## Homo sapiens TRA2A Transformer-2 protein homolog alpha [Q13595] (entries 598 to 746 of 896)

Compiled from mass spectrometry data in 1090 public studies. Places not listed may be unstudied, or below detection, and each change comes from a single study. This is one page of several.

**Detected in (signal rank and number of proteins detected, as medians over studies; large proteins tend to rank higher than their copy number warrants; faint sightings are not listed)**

- vertebra: #3200 of 5700 (1 study)
- HL-60 cells: #3200 of 5500 (4 studies, 1000 to 3800)
- hepatocytes: #3000 of 4800 (2 studies, 2900 to 3000)
- HFFF2 cells (Homo sapiens with Human betaherpesvirus 5): #3600 of 6800 (1 study)
- lung microvascular endothelial cells: #3000 of 4600 (1 study)
- GSC456 glioblastoma stem cells: #3700 of 7000 (1 study)
- iPSC-derived neuronal cells: #3800 of 7600 (1 study)
- A549-ACE2 cells (Homo sapiens with Severe acute respiratory syndrome-related coronavirus): #3300 of 5700 (1 study)
- dermal lymphatic endothelial cells: #3000 of 4600 (1 study)
- bronchial epithelial cells (Homo sapiens with Severe acute respiratory syndrome coronavirus 2): #3200 of 5400 (1 study)
- bone marrow mesenchymal stromal cells: #3100 of 4800 (2 studies, 2600 to 3500)
- fibroblasts (Homo sapiens with human cytomegalovirus): #3600 of 6600 (1 study)
- RC-K8 cells: #3900 of 7800 (1 study)
- SNU-C5 cells: #4000 of 8000 (1 study)
- urothelial cells: #3900 of 7500 (1 study)
- urothelial cells (Homo sapiens with BK polyomavirus): #3900 of 7500 (1 study)
- SNU-C5 cells (Homo sapiens with Escherichia coli): #4300 of 9100 (1 study)
- NALM-6 cells: #4000 of 8100 (1 study)
- bronchial epithelial cells (Homo sapiens with Severe acute respiratory syndrome-related coronavirus): #3300 of 5400 (1 study)
- pelvis: #3300 of 5400 (1 study)
- pancreatic stroma: #3400 of 5300 (1 study)
- intestinal epithelial cell monolayers: #3400 of 5500 (1 study)
- prefrontal cortex: #4300 of 8500 (1 study)
- kidney tubulointerstitium: #3800 of 6800 (1 study)
- blastocyst: #3500 of 5800 (1 study)
- bronchial epithelial cells: #3500 of 5500 (1 study)
- Panc 10.05 cells: #3500 of 5500 (1 study)
- head and neck squamous cell carcinoma tumor: #4500 of 9200 (1 study)
- cultured breast cell line: #3900 of 6900 (1 study)
- HFFF-TERT fibroblasts (Homo sapiens with Human betaherpesvirus 5): #4000 of 7000 (2 studies, 3700 to 4200)
- testis: #3600 of 5700 (1 study)
- Ewing sarcoma xenograft tumors (Homo sapiens with Mus musculus): #3600 of 5600 (1 study)
- HFFF2 cells: #3900 of 6700 (1 study)
- KM12SM cells: #3900 of 6700 (1 study)
- germinal vesicle oocytes: #3700 of 6000 (1 study)
- aortic smooth muscle cells: #3500 of 5300 (1 study)
- synovial fibroblasts: #3700 of 6000 (1 study)
- OCI-Ly1 cells: #4300 of 7900 (1 study)
- gingival fibroblasts (Homo sapiens with Human alphaherpesvirus 1): #3500 of 5200 (1 study)
- KM12C cells: #4100 of 6800 (1 study)
- tumor: #4000 of 6200 (1 study)
- pelvis bone marrow: #3800 of 5500 (1 study)
- cancer cell lines: #4300 of 6900 (2 studies, 4200 to 4400)
- MDA-MB-231-LM2 cells: #3900 of 5600 (1 study)
- ovarian clear cell carcinoma cells: #4100 of 6100 (1 study)
- luminal progenitor cells: #4000 of 5800 (1 study)
- prostate cancer organoids: #4400 of 7100 (1 study)
- mesangial cells: #4400 of 6800 (1 study)
- NCI-H929 cells: #4900 of 8500 (1 study)
- JJN-3 cells: #4900 of 8400 (1 study)
- renal proximal tubular epithelial cells: #4700 of 7500 (1 study)
- 1BR3-hTERT cells: #4600 of 7400 (1 study)
- LNCaP AI cells: #4400 of 6700 (1 study)
- renal proximal tubular epithelial cells (Homo sapiens with BK polyomavirus): #4700 of 7500 (1 study)
- NCI-H1568 cells: #4600 of 7200 (1 study)
- HFFF-TERT fibroblasts: #4500 of 6900 (2 studies, 3800 to 5300)
- LM2 cells: #4700 of 7400 (1 study)
- fibroblasts (Homo sapiens with Murine respirovirus): #4700 of 7300 (1 study)
- sperm: #4500 of 6800 (2 studies, 3100 to 5900)
- D283 Med cells: #6400 of 9600 (1 study)

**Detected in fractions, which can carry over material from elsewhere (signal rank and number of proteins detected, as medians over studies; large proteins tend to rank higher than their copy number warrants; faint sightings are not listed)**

- HEK293 cells, exported nanoparticle-condensate complexes: #61 of 2500 (1 study)
- HEK293F cells, nucleus: #130 of 5100 (1 study)
- HEK293T cells, polyG inclusions: #42 of 520 (1 study)
- U2OS cells, chromatin: #130 of 3600 (2 studies, 100 to 160)
- MDA-MB-231 cells, nucleus: #200 of 4600 (1 study)
- A549 cells, nucleus: #130 of 1500 (1 study)
- foreskin fibroblasts, nucleus: #330 of 4500 (1 study)
- IMR-90 cells, insoluble fraction: #430 of 7300 (1 study)
- HEK293 cells, Sarkosyl-soluble fraction: #310 of 3300 (1 study)
- HEK293 cells, chromatin: #370 of 4500 (1 study)
- U2OS cells, microtubule-enriched residue: #310 of 2800 (1 study)
- MCF7 cells, extracellular vesicles: #300 of 2600 (1 study)
- HEK293 cells, polysome fractions 9-10: #360 of 2900 (1 study)
- SU-DHL-5 cells, chromatin: #410 of 3400 (1 study)
- HEK293T cells, microsomes: #610 of 6400 (1 study)
- naive pluripotent stem cells, chromatin: #590 of 5600 (1 study)
- HEK293 cells, extracellular vesicles: #220 of 770 (1 study)
- virions (Zaire ebolavirus with Homo sapiens): #480 of 3300 (1 study)
- U2OS cells, nucleus: #410 of 2300 (2 studies, 100 to 710)
- engineered vascular tissue, ECM-enriched extract (guanidine): #770 of 7800 (1 study)
- AGS cells, extracellular vesicles (Homo sapiens with Helicobacter pylori): #400 of 1600 (1 study)
- Jurkat cells, nucleus: #450 of 1900 (1 study)
- HCT116 cells, nucleus: #610 of 3500 (3 studies, 280 to 850)
- HAP1 cells, nucleus: #520 of 2400 (1 study)
- HEK293 cells, nucleoplasm: #650 of 3700 (2 studies, 350 to 950)
- Huh7 cells, nucleus: #720 of 4200 (1 study)
- KBM-7 cells, chromatin: #650 of 3200 (1 study)
- HD-MB03 cells, nucleus: #560 of 2200 (1 study)
- H1299 cells, nuclear inclusions: #730 of 3300 (1 study)
- BLaER1 cells, chromatin: #920 of 4800 (1 study)
- 16HBE14o- cells, microvesicles: #890 of 3800 (1 study)
- fetal cortex cerebroids, soluble ECM fraction: #770 of 2800 (1 study)
- kidney organoids, extracellular matrix: #870 of 3500 (1 study)
- BEAS-2B cells, nucleus: #880 of 3600 (1 study)
- K562 cells, NP-40-soluble fraction: #1200 of 5400 (1 study)
- iPSC-derived cortical neurons, insoluble fraction: #950 of 3200 (1 study)
- SW480 cells, culture medium: #1400 of 5100 (1 study)
- LAPC-4 cells, extracellular vesicles: #1700 of 5600 (1 study)
- engineered vascular tissue, soluble extract: #2000 of 8100 (1 study)

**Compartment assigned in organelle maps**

- nucleus: U2OS cells, NCI-H1975 cells, NCI-H2009 cells, NCI-H727 cells, liver, HEK293 cells, SGBS adipocytes, SGBS preadipocytes, iNeurons, HCT116 cells, CFBE41o- cells
- nucleus, including nucleolus: HCC827 cells, MCF7 cells, NCI-H322 cells, U251 cells

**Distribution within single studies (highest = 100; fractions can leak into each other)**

- HCC2157 cells 100, HCC1599 cells 87, SUM185PE cells 66, MDA-MB-453 cells 58, down to MDA-MB-231 cells 47
- cortical neurons 100, neural progenitor cells 53, induced pluripotent stem cells 41
- embryoid bodies 100, induced pluripotent stem cells 65, foreskin fibroblasts 39
- U-937 cells 100, EOL-1 cells 89, OCI-AML3 cells 75, RS4;11 cells 74, down to HEL92.1.7 cells 41
- RPMI-7951 cells 100, G-361 cells 81, SK-MEL-3 cells 71, A375 cells 68, down to SH-4 cells 12
- cerebral cortex 100, striatum 63, subplate 57, medial ganglionic eminence 56, down to spinal cord 32
- HEK293T cells 100, SK-N-AS cells 81, CAL-33 cells 66, Jurkat cells 46
- stromal vascular fraction 100, white adipose tissue 61
- NCI-H23 cells culture medium 100, NCI-H1975 cells culture medium 56, NCI-H1437 cells culture medium 28
- IGROV1 cells 100, ES-2 cells 98, JHOC-5 cells 86, A2780 cells 79, down to OVSAHO cells 35
- fractions of neural stem cells: nucleus 100, whole 14, cytosol 10
- K562 cells 100, MOLM-16 cells 81, NOMO-1 cells 33
- fractions of HEK293T cells: microsomes 100, REEP5-positive ER membrane vesicles 40, whole 31
- fractions of HEK293T cells: microsomes 100, whole 32, SEC61b-positive ER membrane vesicles 31
- fractions of MDA-MB-231 cells: small extracellular vesicles 100, blebbisomes 38, motile vesicles 20, large extracellular vesicles 17

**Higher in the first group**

- thalidomide-degrader-resistant vs parental, in human A1847 ovarian cancer cells: 1.8x (n=4)
- vemurafenib (24 h) vs untreated, in human A375 melanoma cells: 1.6x (n=3)
- HIV-1 and SARS-CoV-2 co-infection vs mock, in primary human brain astrocytes cultured from healthy cortical tissue: 1.4x (n=3)
- prototypic OROV BeAn infection vs mock, in brain organoids derived from human induced pluripotent stem cells: 1.6x (n=3)
- novel reassortant OROV infection vs mock, in brain organoids derived from human induced pluripotent stem cells: 1.5x (n=3)
- triple-negative breast tumor vs matched adjacent non-tumor tissue, in surgically resected breast tissue from patients with triple-negative breast cancer: 1.8x (n=9)
- development group (neonates and infants) vs children and adults, in brain microvessels isolated from post-mortem human cortex: 1.9x (n=10)
- neurons vs neural progenitor cells, in cortical neurons differentiated from human induced pluripotent stem cells vs neural progenitor cells differentiated from human induced pluripotent stem cells: 1.8x (n=6)
- cysteine vs untreated, in human cultured cells: 2x (n=3)
- embryoid bodies vs iPSCs, in embryoid bodies differentiated from human hi12 iPSCs vs human hi12 induced pluripotent stem cells: 1.4x (n=3)
- TGFB1 (10 ng/mL, 48 h) vs untreated, in human HCCLM3 hepatocellular carcinoma cells: 1.7x (n=3)
- chronic heat stress 39 °C for 4 days vs 37 °C, Hsp90α knockout, in human HEK293T cells: 1.5x (n=3)
- miR-940 overexpression vs control pre-miR transfection, in human HT-1080 fibrosarcoma cells: 1.7x (n=4)
- MERS-CoV infection (24 h) vs mock, in human Huh7 hepatoma cells: 1.5x (n=3)
- day 7 vs day 0 of differentiation, in human imBMEP-A immortalized bone marrow erythroid progenitor cells: 2.4x (n=8)
- day 7 of neuronal induction vs undifferentiated iPSCs, in human iPSC-derived cells carrying doxycycline-inducible NGN2, cultured feeder-free: 2.3x (n=3)
- day 14 of neuronal induction vs undifferentiated iPSCs, in human iPSC-derived cells carrying doxycycline-inducible NGN2, cultured feeder-free: 2.5x (n=3)
- iPSC 201B7 vs parental dermal fibroblasts, in human induced pluripotent stem cells 201B7 vs human dermal fibroblasts HDF1388 in culture: 1.7x (n=3)
- JC polyomavirus infection (day 14) vs mock infection, in small extracellular vesicles from the supernatant of human iPSC-derived astrocytes: 3.1x (n=4)
- JC polyomavirus infection (day 21) vs mock infection, in small extracellular vesicles from the supernatant of human iPSC-derived astrocytes: 4.3x (n=4)
- JC polyomavirus infection (day 28) vs mock infection, in small extracellular vesicles from the supernatant of human iPSC-derived astrocytes: quantified only in JCPyV D28 (n=4)
- day 7 of neuronal differentiation vs undifferentiated iPSCs, in human KOLF2.1J iPSCs differentiated into neurons in culture: 2.1x (n=5)
- day 10 of neuronal differentiation vs undifferentiated iPSCs, in human KOLF2.1J iPSCs differentiated into neurons in culture: 1.8x (n=5)
- day 21 of neuronal differentiation vs undifferentiated iPSCs, in human KOLF2.1J iPSCs differentiated into neurons in culture: 1.7x (n=5)
- day 28 of neuronal differentiation vs undifferentiated iPSCs, in human KOLF2.1J iPSCs differentiated into neurons in culture: 1.6x (n=5)
- day 3 vs day 0 of doxycycline-induced NGN3 differentiation, in human NGN3-inducible iPSC-derived neurons (NGN3m line) differentiated in culture: 1.8x (n=3)
- day 5 vs day 0 of doxycycline-induced NGN3 differentiation, in human NGN3-inducible iPSC-derived neurons (NGN3m line) differentiated in culture: 3.1x (n=3)
- day 5 vs day 3 of doxycycline-induced NGN3 differentiation, in human NGN3-inducible iPSC-derived neurons (NGN3m line) differentiated in culture: 1.7x (n=3)
- HSV-1 (MOI 1, 5 days) vs mock infection, in human iPSC-derived (KOLF2.1J) neurons differentiated for 21 days: 1.7x (n=3)
- day 7 of differentiation vs day 0 iPSCs, in human Ff-I01 iPSCs differentiated into hepatocyte-like cells in 2D culture: 1.8x (n=3)
- day 9 of differentiation vs day 0 iPSCs, in human Ff-I01 iPSCs differentiated into hepatocyte-like cells in 2D culture: 1.5x (n=3)
- day 11 of differentiation vs day 0 iPSCs, in human Ff-I01 iPSCs differentiated into hepatocyte-like cells in 2D culture: 1.4x (n=3)
- day 17 of differentiation vs day 0 iPSCs, in human Ff-I01 iPSCs differentiated into hepatocyte-like cells in 2D culture: 1.7x (n=2)